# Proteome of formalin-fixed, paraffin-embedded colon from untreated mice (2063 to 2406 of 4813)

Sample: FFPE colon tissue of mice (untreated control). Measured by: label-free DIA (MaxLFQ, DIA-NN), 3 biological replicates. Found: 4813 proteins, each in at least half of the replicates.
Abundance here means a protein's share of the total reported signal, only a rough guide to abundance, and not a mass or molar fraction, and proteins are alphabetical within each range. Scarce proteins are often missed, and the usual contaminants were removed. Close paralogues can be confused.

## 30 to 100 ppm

| gene | name |
| --- | --- |
| Abcb8 | Mitochondrial potassium channel ATP-binding subunit |
| Abcc3 | ATP-binding cassette sub-family C member 3 |
| Abhd16a | Phosphatidylserine lipase ABHD16A |
| Acsl6 | Long-chain-fatty-acid--CoA ligase 6 |
| Actr10 | Actin-related protein 10 |
| Acy3 | N-acyl-aromatic-L-amino acid amidohydrolase (carboxylate-forming) |
| Adgrg7 | Adhesion G-protein coupled receptor G7 |
| Adprh | ADP-ribosylhydrolase ARH1 |
| Ahsg | Alpha-2-HS-glycoprotein |
| Akr1c13 | Aldo-keto reductase family 1 member C13 |
| Alad | Delta-aminolevulinic acid dehydratase |
| Alcam | CD166 antigen |
| Aldoart2 | Fructose-bisphosphate aldolase |
| Alg5 | Dolichyl-phosphate beta-glucosyltransferase |
| Ano1 | Anoctamin-1 |
| Anxa8 | Annexin A8 |
| Apoh | Beta-2-glycoprotein 1 |
| Appl1 | DCC-interacting protein 13-alpha |
| Appl2 | DCC-interacting protein 13-beta |
| Art3 | Ecto-ADP-ribosyltransferase 3 |
| Aspscr1 | Tether containing UBX domain for GLUT4 |
| Asrgl1 | Isoaspartyl peptidase/L-asparaginase |
| Atad2b | ATPase family, AAA domain-containing 2B |
| Atp13a1 | Endoplasmic reticulum transmembrane helix translocase |
| Atp1b3 | Sodium/potassium-transporting ATPase subunit beta-3 |
| Atp6ap2 | Renin receptor |
| Bccip | BRCA2 and CDKN1A-interacting protein |
| Blmh | Bleomycin hydrolase |
| Bola1 | BolA-like protein 1 |
| Bspry | B box and SPRY domain-containing protein |
| Cacybp | Calcyclin-binding protein |
| Camk1d | Calcium/calmodulin-dependent protein kinase type 1D |
| Cant1 | Soluble calcium-activated nucleotidase 1 |
| Card19 | Caspase recruitment domain-containing protein 19 |
| Carm1 | Histone-arginine methyltransferase CARM1 |
| Ccdc6 | Coiled-coil domain-containing protein 6 |
| Cdhr5 | Cadherin-related family member 5 |
| Cds2 | Phosphatidate cytidylyltransferase 2 |
| Cherp | Calcium homeostasis endoplasmic reticulum protein |
| Chmp3 | Charged multivesicular body protein 3 |
| Cmtr1 | Cap-specific mRNA (nucleoside-2'-O-)-methyltransferase 1 |
| Cnot1 | CCR4-NOT transcription complex subunit 1 |
| Cog4 | Conserved oligomeric Golgi complex subunit 4 |
| Cog7 | Conserved oligomeric Golgi complex subunit 7 |
| Cog8 | Conserved oligomeric Golgi complex subunit 8 |
| Col2a1 | Collagen alpha-1(II) chain |
| Colgalt1 | Procollagen galactosyltransferase 1 |
| Cops2 | COP9 signalosome complex subunit 2 |
| Coq8a | Atypical kinase COQ8A, mitochondrial |
| Cpox | Oxygen-dependent coproporphyrinogen-III oxidase, mitochondrial |
| Crat | Carnitine O-acetyltransferase |
| Cryz | Quinone oxidoreductase |
| Csnk1d | Casein kinase I isoform delta |
| Csnk2a2 | Casein kinase II subunit alpha' |
| Cst3 | Cystatin-C |
| Cstf2 | Cleavage stimulation factor subunit 2 |
| Cstf3 | Cleavage stimulation factor subunit 3 |
| Cul5 | Cullin-5 |
| Cwc15 | Spliceosome-associated protein CWC15 homolog |
| Cygb | Cytoglobin |
| Cyp2c55 | Cytochrome P450 2C55 |
| Cyp51a1 | Lanosterol 14-alpha demethylase |
| Cyrib | CYFIP-related Rac1 interactor B |
| Dcun1d1 | DCN1-like protein 1 |
| Ddc | Aromatic-L-amino-acid decarboxylase |
| Dennd4c | DENN domain-containing protein 4C |
| Dhodh | Dihydroorotate dehydrogenase (quinone), mitochondrial |
| Dlg3 | Disks large homolog 3 |
| Dnajc13 | DnaJ heat shock protein family (Hsp40) member C13 |
| Dnajc7 | DnaJ homolog subfamily C member 7 |
| Dnajc8 | DnaJ homolog subfamily C member 8 |
| Dock1 | Dedicator of cytokinesis protein 1 |
| Dpysl5 | Dihydropyrimidinase-related protein 5 |
| Drap1 | Dr1-associated corepressor |
| Dus3l | tRNA-dihydrouridine(47) synthase [NAD(P)(+)]-like |
| Edc4 | Enhancer of mRNA-decapping protein 4 |
| Eif2b2 | Translation initiation factor eIF2B subunit beta |
| Eif4g3 | Eukaryotic translation initiation factor 4 gamma 3 |
| Emc1 | ER membrane protein complex subunit 1 |
| Emd | Emerin |
| Eno2 | Gamma-enolase |
| Eny2 | Transcription and mRNA export factor ENY2 |
| Epb41l3 | Band 4.1-like protein 3 |
| Ephx2 | Bifunctional epoxide hydrolase 2 |
| Erbin | Erbin |
| Espn | Espin |
| Ewsr1 | RNA-binding protein EWS |
| Fadd | FAS-associated death domain protein |
| Fam83h | Protein FAM83H |
| Fam98b | Protein FAM98B |
| Fbln2 | Fibulin-2 |
| Fcho2 | F-BAR domain only protein 2 |
| Fermt1 | Fermitin family homolog 1 |
| Fhl2 | Four and a half LIM domains protein 2 |
| Flii | Protein flightless-1 homolog |
| Fmo5 | Flavin-containing monooxygenase 5 |
| Fndc3a | Fibronectin type-III domain-containing protein 3A |
| Foxk1 | Forkhead box protein K1 |
| Fuca1 | Tissue alpha-L-fucosidase |
| Fut8 | Alpha-(1,6)-fucosyltransferase |
| Gaa | Lysosomal alpha-glucosidase |
| Galnt4 | Polypeptide N-acetylgalactosaminyltransferase 4 |
| Gbe1 | 1,4-alpha-glucan-branching enzyme |
| Gcc2 | GRIP and coiled-coil domain-containing protein 2 |
| Gda | Guanine deaminase |
| Gnaq | Guanine nucleotide-binding protein G(q) subunit alpha |
| Golga5 | Golgin subfamily A member 5 |
| Golgb1 | Golgi autoantigen, golgin subfamily b, macrogolgin 1 |
| Gopc | Golgi-associated PDZ and coiled-coil motif-containing protein |
| Guk1 | Guanylate kinase |
| Gusb | Beta-glucuronidase |
| Gvin1 | Interferon-induced very large GTPase 1 |
| Gyg1 | Glycogenin-1 |
| Hdgfl3 | Hepatoma-derived growth factor-related protein 3 |
| Hibch | 3-hydroxyisobutyryl-CoA hydrolase, mitochondrial |
| Hmgn2 | Non-histone chromosomal protein HMG-17 |
| Hmox2 | Heme oxygenase 2 |
| Hnf4a | Hepatocyte nuclear factor 4-alpha |
| Hnrnpa1 | Heterogeneous nuclear ribonucleoprotein A1 |
| Hspb7 | Heat shock protein beta-7 |
| Ifi35 | Interferon-induced 35 kDa protein homolog |
| Ipo7 | Importin-7 |
| Irf6 | Interferon regulatory factor 6 |
| Isg15 | Ubiquitin-like protein ISG15 |
| Isoc1 | Isochorismatase domain-containing protein 1 |
| Itga2 | Integrin alpha-2 |
| Itgb3 | Integrin beta-3 |
| Itih1 | Inter-alpha-trypsin inhibitor heavy chain H1 |
| Itpr3 | Inositol 1,4,5-trisphosphate-gated calcium channel ITPR3 |
| Kif2a | Kinesin-like protein KIF2A |
| Klc1 | Kinesin light chain 1 |
| Klc2 | Kinesin light chain 2 |
| Larp7 | La-related protein 7 |
| Lrrc47 | Leucine-rich repeat-containing protein 47 |
| Lsm14a | Protein LSM14 homolog A |
| Lsm2 | U6 snRNA-associated Sm-like protein LSm2 |
| Lsr | Lipolysis-stimulated lipoprotein receptor |
| Luc7l3 | Luc7-like protein 3 |
| Luzp1 | Leucine zipper protein 1 |
| Lyve1 | Lymphatic vessel endothelial hyaluronic acid receptor 1 |
| Macf1 | Microtubule-actin cross-linking factor 1, isoforms 1/2/3/4 |
| Man2b1 | Lysosomal alpha-mannosidase |
| Man2c1 | Alpha-mannosidase 2C1 |
| Manba | Beta-mannosidase |
| Map1b | Microtubule-associated protein 1B |
| Map2k4 | Dual specificity mitogen-activated protein kinase kinase 4 |
| Mapk14 | Mitogen-activated protein kinase 14 |
| Mark2 | Serine/threonine-protein kinase MARK2 |
| Mbnl1 | Muscleblind-like protein 1 |
| Mcm2 | DNA replication licensing factor MCM2 |
| Memo1 | Protein MEMO1 |
| Mep1a | Meprin A subunit alpha |
| Mfap4 | Microfibril-associated glycoprotein 4 |
| Mia2 | Melanoma inhibitory activity protein 2 |
| Mmut | Methylmalonyl-CoA mutase, mitochondrial |
| Mrpl15 | Large ribosomal subunit protein uL15m |
| Mrpl21 | Large ribosomal subunit protein bL21m |
| Mrpl22 | Large ribosomal subunit protein uL22m |
| Mrpl24 | Large ribosomal subunit protein uL24m |
| Mrpl39 | Large ribosomal subunit protein mL39 |
| Mrpl4 | Large ribosomal subunit protein uL4m |
| Mrpl41 | Large ribosomal subunit protein mL41 |
| Mrpl43 | Large ribosomal subunit protein mL43 |
| Mrpl45 | Large ribosomal subunit protein mL45 |
| Mrps28 | Small ribosomal subunit protein bS1m |
| Mtnd4 | NADH-ubiquinone oxidoreductase chain 4 |
| Mtor | Serine/threonine-protein kinase mTOR |
| Mycbp | c-Myc-binding protein |
| Myef2 | Myelin expression factor 2 |
| Myo5b | Unconventional myosin-Vb |
| Nae1 | NEDD8-activating enzyme E1 regulatory subunit |
| Nagk | N-acetyl-D-glucosamine kinase |
| Napg | Gamma-soluble NSF attachment protein |
| Naxd | ATP-dependent (S)-NAD(P)H-hydrate dehydratase |
| Ncald | Neurocalcin-delta |
| Nccrp1 | F-box only protein 50 |
| Ncoa5 | Nuclear receptor coactivator 5 |
| Ndrg1 | Protein NDRG1 |
| Ndufb1 | NADH dehydrogenase [ubiquinone] 1 beta subcomplex subunit 1 |
| Nefm | Neurofilament medium polypeptide |
| Nhlrc2 | NHL repeat-containing protein 2 |
| Nhsl3 | NHS-like protein 3 |
| Nlrp6 | NACHT, LRR and PYD domains-containing protein 6 |
| Nme3 | Nucleoside diphosphate kinase 3 |
| Nploc4 | Nuclear protein localization protein 4 homolog |
| Npm3 | Nucleoplasmin-3 |
| Nrdc | Nardilysin |
| Nt5c3a | Cytosolic 5'-nucleotidase 3A |
| Nucb2 | Nucleobindin-2 |
| Nudt19 | Acyl-coenzyme A diphosphatase NUDT19 |
| Nup93 | Nuclear pore complex protein Nup93 |
| Nup98 | Nuclear pore complex protein Nup98-Nup96 |
| Nxpe4 | NXPE family member 4 |
| Otc | Ornithine transcarbamylase, mitochondrial |
| Pabpc4 | Polyadenylate-binding protein |
| Pam | Peptidyl-glycine alpha-amidating monooxygenase |
| Paox | Peroxisomal N(1)-acetyl-spermine/spermidine oxidase |
| Parp3 | Protein mono-ADP-ribosyltransferase PARP3 |
| Pbld2 | Phenazine biosynthesis-like domain-containing protein 2 |
| Pcyt1a | Choline-phosphate cytidylyltransferase A |
| Pdcd5 | Programmed cell death protein 5 |
| Pdcl3 | Phosducin-like protein 3 |
| Pde3a | cGMP-inhibited 3',5'-cyclic phosphodiesterase 3A |
| Pdpr | Pyruvate dehydrogenase phosphatase regulatory subunit, mitochondrial |
| Pds5a | Sister chromatid cohesion protein PDS5 homolog A |
| Pea15 | Astrocytic phosphoprotein PEA-15 |
| Pecr | Peroxisomal trans-2-enoyl-CoA reductase |
| Pfdn5 | Prefoldin subunit 5 |
| Pkn1 | Serine/threonine-protein kinase N1 |
| Plbd1 | Phospholipase B-like 1 |
| Plcb4 | Phosphoinositide phospholipase C |
| Pld3 | 5'-3' exonuclease PLD3 |
| Plin1 | Perilipin-1 |
| Plvap | Plasmalemma vesicle-associated protein |
| Pon3 | Serum paraoxonase/lactonase 3 |
| Ppih | Peptidyl-prolyl cis-trans isomerase H |
| Ppm1b | Protein phosphatase 1B |
| Ppm1g | Protein phosphatase 1G |
| Ppm1h | Protein phosphatase 1H |
| Ppp6r1 | Serine/threonine-protein phosphatase 6 regulatory subunit 1 |
| Ppp6r3 | Serine/threonine-protein phosphatase 6 regulatory subunit 3 |
| Praf2 | PRA1 family protein 2 |
| Prpf3 | U4/U6 small nuclear ribonucleoprotein Prp3 |
| Prpf31 | U4/U6 small nuclear ribonucleoprotein Prp31 |
| Prpf6 | Pre-mRNA-processing factor 6 |
| Prpsap1 | Phosphoribosyl pyrophosphate synthase-associated protein 1 |
| Prr15 | Proline-rich protein 15 |
| Prss32 | Protease, serine 32 |
| Psmb3 | Proteasome subunit beta type-3 |
| Psmd7 | 26S proteasome non-ATPase regulatory subunit 7 |
| Psmg1 | Proteasome assembly chaperone 1 |
| Pter | N-acetyltaurine hydrolase |
| Ptpa | Serine/threonine-protein phosphatase 2A activator |
| Ptpn6 | Tyrosine-protein phosphatase non-receptor type 6 |
| Pxdn | Peroxidasin homolog |
| Qki | KH domain-containing RNA-binding protein QKI |
| Rab27b | Ras-related protein Rab-27B |
| Rab4b | Ras-related protein Rab-4B |
| Rala | Ras-related protein Ral-A |
| Rap2c | Ras-related protein Rap-2c |
| Raver1 | Ribonucleoprotein PTB-binding 1 |
| Rbm12 | RNA-binding protein 12 |
| Rbm17 | Splicing factor 45 |
| Rbms2 | RNA-binding motif, single-stranded-interacting protein 2 |
| Rer1 | Protein RER1 |
| Rheb | GTP-binding protein Rheb |
| Rmdn3 | Regulator of microtubule dynamics protein 3 |
| Rpl18a | Large ribosomal subunit protein eL20 |
| Rprd1b | Regulation of nuclear pre-mRNA domain-containing protein 1B |
| RtcA | RNA 3'-terminal phosphate cyclase |
| Rufy1 | RUN and FYVE domain-containing protein 1 |
| Sae1 | SUMO-activating enzyme subunit 1 |
| Sar1a | Small COPII coat GTPase SAR1A |
| Sart3 | Spliceosome associated factor 3, U4/U6 recycling protein |
| Sbk2 | Serine/threonine-protein kinase SBK2 |
| Scamp2 | Secretory carrier-associated membrane protein 2 |
| Scfd1 | Sec1 family domain-containing protein 1 |
| Scrn2 | Secernin-2 |
| Sdf4 | 45 kDa calcium-binding protein |
| Sec23ip | SEC23-interacting protein |
| Sec24b | Sec24-related gene family, member B (S. cerevisiae) |
| Sec24d | Sec24-related gene family, member D (S. cerevisiae) |
| Selenof | Selenoprotein F |
| Sephs1 | Selenide, water dikinase 1 |
| Septin5 | Septin-5 |
| Septin8 | Septin-8 |
| Serpina1b | Alpha-1-antitrypsin 1-2 |
| Sgca | Alpha-sarcoglycan |
| Sh3glb2 | Endophilin-B2 |
| Shpk | Sedoheptulokinase |
| Skic8 | Superkiller complex protein 8 |
| Slc16a1 | Monocarboxylate transporter 1 |
| Slc1a5 | Neutral amino acid transporter B(0) |
| Slc26a2 | Sulfate transporter |
| Slc44a1 | Choline transporter-like protein 1 |
| Slc44a2 | Choline transporter-like protein 2 |
| Slc4a4 | Electrogenic sodium bicarbonate cotransporter 1 |
| Slc6a14 | Sodium- and chloride-dependent neutral and basic amino acid transporter B(0+) |
| Slirp | SRA stem-loop-interacting RNA-binding protein, mitochondrial |
| Sltm | SAFB-like transcription modulator |
| Smap1 | Stromal membrane-associated protein 1 |
| Smarca4 | SWI/SNF-related matrix-associated actin-dependent regulator of chromatin subfamily A member 4 |
| Snrnp40 | U5 small nuclear ribonucleoprotein 40 kDa protein |
| Snrpd2 | Small nuclear ribonucleoprotein Sm D2 |
| Snw1 | SNW domain-containing protein 1 |
| Snx17 | Sorting nexin-17 |
| Snx6 | Sorting nexin-6 |
| Sorbs3 | Vinexin |
| Spag9 | C-Jun-amino-terminal kinase-interacting protein 4 |
| Sparc | SPARC |
| Spg7 | Mitochondrial inner membrane m-AAA protease component paraplegin |
| Sptlc2 | Serine palmitoyltransferase 2 |
| Srp72 | Signal recognition particle subunit SRP72 |
| Srpk1 | SRSF protein kinase 1 |
| Ssrp1 | FACT complex subunit SSRP1 |
| Stard10 | START domain-containing protein 10 |
| Stk24 | Serine/threonine-protein kinase 24 |
| Stk25 | Serine/threonine-protein kinase 25 |
| Stk39 | STE20/SPS1-related proline-alanine-rich protein kinase |
| Stub1 | E3 ubiquitin-protein ligase CHIP |
| Stx17 | Syntaxin-17 |
| Stx4 | Syntaxin-4 |
| Stx7 | Syntaxin-7 |
| Stxbp2 | Syntaxin-binding protein 2 |
| Stxbp3 | Syntaxin-binding protein 3 |
| Stxbp6 | Syntaxin-binding protein 6 |
| Sun1 | SUN domain-containing protein 1 |
| Supt5h | Transcription elongation factor SPT5 |
| Sytl1 | Synaptotagmin-like protein 1 |
| Tbc1d10b | TBC1 domain family member 10B |
| Tcerg1 | Transcription elongation regulator 1 |
| Tep1 | Telomerase protein component 1 |
| Timm8b | Mitochondrial import inner membrane translocase subunit Tim8 B |
| Timm9 | Mitochondrial import inner membrane translocase subunit Tim9 |
| Tm9sf3 | Transmembrane 9 superfamily member 3 |
| Tmem214 | Transmembrane protein 214 |
| Tmlhe | Trimethyllysine dioxygenase, mitochondrial |
| Tmx2 | Thioredoxin-related transmembrane protein 2 |
| Tor1aip1 | Torsin-1A-interacting protein 1 |
| Tor1aip2 | Torsin-1A-interacting protein 2 |
| Trabd | TraB domain-containing protein |
| Trim2 | Tripartite motif-containing protein 2 |
| Trnt1 | CCA tRNA nucleotidyltransferase 1, mitochondrial |
| U2surp | U2 snRNP-associated SURP motif-containing protein |
| Uap1l1 | UDP-N-acetylhexosamine pyrophosphorylase-like protein 1 |
| Uba3 | NEDD8-activating enzyme E1 catalytic subunit |
| Ube2i | SUMO-conjugating enzyme UBC9 |
| Ube2m | NEDD8-conjugating enzyme Ubc12 |
| Ube2z | Ubiquitin-conjugating enzyme E2 Z |
| Ube3a | Ubiquitin-protein ligase E3A |
| Ubl4a | Ubiquitin-like protein 4A |
| Ublcp1 | Ubiquitin-like domain-containing CTD phosphatase 1 |
| Ubtf | Nucleolar transcription factor 1 |
| Usp3 | Ubiquitin carboxyl-terminal hydrolase 3 |
| Vamp8 | Vesicle-associated membrane protein 8 |
| Vps36 | Vacuolar protein-sorting-associated protein 36 |
| Vps45 | Vacuolar protein sorting-associated protein 45 |
| Vwa1 | von Willebrand factor A domain-containing protein 1 |
| Wasl | Actin nucleation-promoting factor WASL |
| Wipf2 | WAS/WASL-interacting protein family member 2 |
| Wnk1 | Serine/threonine-protein kinase WNK1 |
| Wwp2 | NEDD4-like E3 ubiquitin-protein ligase WWP2 |
| Zc3h15 | Zinc finger CCCH domain-containing protein 15 |
| Zdhhc13 | Palmitoyltransferase ZDHHC13 |